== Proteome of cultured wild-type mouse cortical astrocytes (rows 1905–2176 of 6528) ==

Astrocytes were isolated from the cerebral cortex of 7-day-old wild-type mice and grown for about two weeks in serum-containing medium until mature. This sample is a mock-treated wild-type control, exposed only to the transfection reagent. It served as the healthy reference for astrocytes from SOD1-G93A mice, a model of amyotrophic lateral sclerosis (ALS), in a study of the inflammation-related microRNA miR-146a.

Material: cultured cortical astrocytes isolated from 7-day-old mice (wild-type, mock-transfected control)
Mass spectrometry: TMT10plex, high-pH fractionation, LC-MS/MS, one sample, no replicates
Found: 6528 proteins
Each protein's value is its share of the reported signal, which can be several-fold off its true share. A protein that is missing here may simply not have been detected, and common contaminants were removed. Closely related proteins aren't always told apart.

Rank	Gene	Protein id	Share (ppm)
1905	Luc7l2	Q7TNC4	140
1906	CRELD1	A8C1T7	140
1907	Ghitm	Q91VC9	140
1908	ENG	F7A1B4	140
1909	Cog4	Q8R1U1	140
1910	Rbm12	Q8R4X3	140
1911	Pygl	Q9ET01	140
1912	AGPAT1	A0A0R4J263	140
1913	Cdc123	Q8CII2	140
1914	Scrib	Q80U72	140
1915	CASP8	A0A087WQT6	140
1916	Mtch1	Q791T5	140
1917	ATP9B	D3YV00	140
1918	Ppm1g	Q61074	140
1919	Pgrmc1	O55022	140
1920	Slc44a2	Q8BY89	140
1921	Trnt1	Q8K1J6	140
1922	Dhrs4	Q99LB2	140
1923	Aspscr1	Q8VBT9	140
1924	Rad23b	P54728	140
1925	Srgap2	Q91Z67	140
1926	Tbca	P48428	140
1927	Caprin1	Q60865	140
1928	RCBTB2	E9Q3B1	140
1929	Cc2d1a	Q8K1A6	140
1930	Tnpo1	Q8BFY9	140
1931	Piezo1	E2JF22	140
1932	Map7d1	A2AJI0	140
1933	Msh6	P54276	140
1934	Otub1	Q7TQI3	140
1935	Xrcc5	P27641	140
1936	Cyb5r1	Q9DB73	140
1937	Crym	O54983	140
1938	Cstf1	Q99LC2	140
1939	Bltp3b	A2RSJ4	140
1940	Ncbp1	Q3UYV9	140
1941	Arhgdib	Q61599	140
1942	Sun2	Q8BJS4	140
1943	SSBP1	Q8R2K3	140
1944	Rab3a	P63011	140
1945	Fbxo6	Q9QZN4	140
1946	Rras	P10833	140
1947	Ermp1	Q3UVK0	140
1948	Clptm1	Q8VBZ3	140
1949	ABCB1B	B2RUR3	140
1950	MAPRE1	Q3U4H0	140
1951	Irgm1	Q60766	140
1952	Rabep1	O35551	140
1953	GM15800	E9Q2E4	140
1954	Des	P31001	140
1955	FKBP5	Q4FJN2	140
1956	FAM3C	G3X9I1	140
1957	Rnf114	Q9ET26	140
1958	Bicd2	Q921C5	140
1959	Nceh1	Q8BLF1	140
1960	Lamp2	P17047	140
1961	Kifbp	Q6ZPU9	140
1962	Mib1	Q80SY4	140
1963	LRRC57	Q8JZX5	140
1964	FBXO2	Q3USR5	140
1965	Tbc1d15	Q9CXF4	140
1966	Uvrag	Q8K245	140
1967	Trmt6	Q8CE96	140
1968	Bag3	Q9JLV1	140
1969	Rdh11	Q9QYF1	140
1970	Map3k20	Q9ESL4	140
1971	Wfs1	P56695	140
1972	THOC5	A0A0R4J0J6	140
1973	MAPK8IP3	E9Q6B6	140
1974	Phpt1	Q9DAK9	140
1975	Cebpz	P53569	140
1976	IGF1R	E9QNX9	140
1977	Dtymk	P97930	140
1978	Lgals3bp	Q07797	140
1979	Stambp	Q9CQ26	140
1980	C4b	P01029	140
1981	Mindy3	Q9CV28	140
1982	Csad	Q9DBE0	140
1983	BCAS3	Q0VF62	140
1984	TRMT1L	A0A0R4J0U8	140
1985	Stim1	P70302	140
1986	NAP1L4	A2RSB1	140
1987	NMRAL1	D3YU12	140
1988	Suox	Q8R086	140
1989	Smap1	Q91VZ6	140
1990	Sh3glb2	Q8R3V5	140
1991	Rtn3	Q9ES97	140
1992	VPS29	D3Z645	140
1993	Tsc2	Q61037	140
1994	CLCC1	A2AEM2	140
1995	NASP	B1AU75	140
1996	Dis3l2	Q8CI75	140
1997	COG7	A0A0R4J0Q9	140
1998	Nptn	P97300	140
1999	UBE4A	G3X9Y5	140
2000	Hspb8	Q9JK92	140
2001	SURF4	Q545Q2	140
2002	COL4A2	B2RQQ8	140
2003	Gap43	P06837	140
2004	LEMD3	D3YU56	140
2005	Tmod2	Q9JKK7	140
2006	Lrrfip1	Q3UZ39	140
2007	Emc8	O70378	140
2008	Elac2	Q80Y81	140
2009	Pank4	Q80YV4	140
2010	Usp39	Q3TIX9	140
2011	PNKP	G5E8N7	140
2012	RALGAPB	F8WHN4	140
2013	Ctc1	Q5SUQ9	140
2014	IKBKB	A0A0R4J0T4	140
2015	Galnt7	Q80VA0	140
2016	Ssrp1	Q08943	140
2017	Rab8a	P55258	130
2018	Nudt21	Q9CQF3	130
2019	Faf1	P54731	130
2020	MARK2	A0A0R4J0B1	130
2021	Tbl1x	Q9QXE7	130
2022	Nup54	Q8BTS4	130
2023	Mtr	A6H5Y3	130
2024	Rnf20	Q5DTM8	130
2025	Gmpr2	Q99L27	130
2026	COL5A1	B1AWB9	130
2027	Dhx36	Q8VHK9	130
2028	Mapk14	P47811	130
2029	Gnpda1	O88958	130
2030	S100a10	P08207	130
2031	ARHGAP21	A0A0A0MQE8	130
2032	Atp1b2	P14231	130
2033	TMTC3	G5E8C4	130
2034	Hspa12a	Q8K0U4	130
2035	Rictor	Q6QI06	130
2036	Xrn2	Q9DBR1	130
2037	ZRANB2	B2RRT9	130
2038	Eif3j1	Q3UGC7	130
2039	Pgm5	Q8BZF8	130
2040	Tmem245	B1AZA5	130
2041	Grpel1	Q99LP6	130
2042	Igfbp2	P47877	130
2043	Pin1	Q9QUR7	130
2044	Casp6	O08738	130
2045	Dnaaf5	B9EJR8	130
2046	Ptk2	P34152	130
2047	ARHGEF1	E9PUF7	130
2048	PMVK	D3YXP6	130
2049	Alad	P10518	130
2050	Naa50	Q6PGB6	130
2051	Q91WE4	Q91WE4	130
2052	TRIM25	Q5SU71	130
2053	Utp15	Q8C7V3	130
2054	Aifm2	Q8BUE4	130
2055	Rab12	P35283	130
2056	Mrps22	Q9CXW2	130
2057	Ncbp2	Q9CQ49	130
2058	Trappc10	Q3TLI0	130
2059	Lypla2	Q9WTL7	130
2060	NFXL1	E9Q8I7	130
2061	SLC27A1	Q544D7	130
2062	Txndc9	Q9CQ79	130
2063	Ilkap	Q8R0F6	130
2064	Gmpr	Q9DCZ1	130
2065	Vps51	Q3UVL4	130
2066	Vbp1	P61759	130
2067	Nucb1	Q02819	130
2068	Itpr3	P70227	130
2069	Sepsecs	Q6P6M7	130
2070	BTAF1	E9QAE3	130
2071	Trappc12	Q8K2L8	130
2072	Cab39l	Q9DB16	130
2073	PPFIA1	B2RXQ2	130
2074	Yme1l1	O88967	130
2075	PCYT2	A2ABY3	130
2076	Cog2	Q921L5	130
2077	Pbdc1	Q9D0B6	130
2078	MOB4	E0CXA9	130
2079	Gfus	P23591	130
2080	Arhgef40	Q3UPH7	130
2081	Dnaaf10	Q8BGF3	130
2082	Adnp	Q9Z103	130
2083	Thumpd1	Q99J36	130
2084	Stk25	Q9Z2W1	130
2085	Mrpl39	Q9JKF7	130
2086	Igf2bp2	Q5SF07	130
2087	SARDH	Q3TWI2	130
2088	RAB35	Q3U0T9	130
2089	Fcsk	Q7TMC8	130
2090	Ift122	Q6NWV3	130
2091	ENAH	A0A0A6YW06	130
2092	PRPF4	Q059T9	130
2093	Gnas	P63094	130
2094	Ppm1b	P36993	130
2095	TDRD7	A0A0A0MQD1	130
2096	Cfap418	Q3UJP5	130
2097	Mydgf	Q9CPT4	130
2098	Itpr2	Q9Z329	130
2099	Epn1	Q80VP1	130
2100	Mocs3	A2BDX3	130
2101	LMAN2L	D3Z4P2	130
2102	Nme7	Q9QXL8	130
2103	Bcat2	O35855	130
2104	SSR2	A0A0A6YVZ1	130
2105	Rraga	Q80X95	130
2106	Ppp6c	Q9CQR6	130
2107	Ric8a	Q3TIR3	130
2108	PIP4K2B	Q3UJ95	130
2109	Lypla1	P97823	130
2110	Fstl1	Q62356	130
2111	Ipo11	Q8K2V6	130
2112	Mrpl37	Q921S7	130
2113	Lyn	P25911	130
2114	Ak5	Q920P5	130
2115	Smg1	Q8BKX6	130
2116	PRRC2C	A0A0A0MQ79	130
2117	Nup214	Q80U93	130
2118	Sestd1	Q80UK0	130
2119	RAB11FIP5	A0A0N4SW73	130
2120	Tmed4	Q8R1V4	130
2121	2200002D01Rik	Q9D809	130
2122	Rps14	P62264	130
2123	Hnrnph2	P70333	130
2124	TRAPPC13	J3QNW4	130
2125	Zw10	O54692	130
2126	Ankrd28	Q505D1	130
2127	Chmp2a	Q9DB34	130
2128	Casp3	P70677	130
2129	RAB23	Q9D4I9	130
2130	Nt5dc3	Q3UHB1	130
2131	Uqcrfs1	Q9CR68	130
2132	Cstf3	Q99LI7	130
2133	Ethe1	Q9DCM0	130
2134	Cd2ap	Q9JLQ0	130
2135	TUBB6	Q3UMM1	130
2136	Maea	Q4VC33	130
2137	Ptges3	Q9R0Q7	130
2138	Ppme1	Q8BVQ5	130
2139	Cpped1	Q8BFS6	130
2140	Pxdn	Q3UQ28	130
2141	Gatd3	Q9D172	130
2142	Agpat5	Q9D1E8	130
2143	Nxf1	Q99JX7	130
2144	XPO4	A0A0R4J254	130
2145	Pdlim2	Q8R1G6	130
2146	Fzd7	Q61090	130
2147	Drg1	P32233	130
2148	Kif11	Q6P9P6	130
2149	Cmtr1	Q9DBC3	130
2150	Ptgr2	Q8VDQ1	130
2151	Nudcd1	Q6PIP5	130
2152	Lsg1	Q3UM18	130
2153	Utp6	Q8VCY6	130
2154	CPNE2	A0A0R4J1D0	130
2155	Ftsj3	Q9DBE9	130
2156	BCAP29	Q542A1	130
2157	Sik3	Q6P4S6	130
2158	Nup188	Q6ZQH8	130
2159	NDUFV3	Q3U422	130
2160	Chmp5	Q9D7S9	130
2161	Actr1a	P61164	130
2162	Pls1	Q3V0K9	130
2163	Ttn	A2ASS6	130
2164	Ero1a	Q4FK57	130
2165	Sbf2	E9PXF8	130
2166	Hmgn5	Q9JL35	130
2167	Smpdl3b	P58242	130
2168	TRMT2A	E9PUQ7	120
2169	Ccdc22	Q9JIG7	120
2170	SH3BP1	A2A5V2	120
2171	Efl1	Q8C0D5	120
2172	Sccpdh	Q8R127	120
2173	MTA1	F8WHY8	120
2174	Prkg1	P0C605	120
2175	RBPJ	A0A0J9YTV5	120
2176	Gnpda2	Q9CRC9	120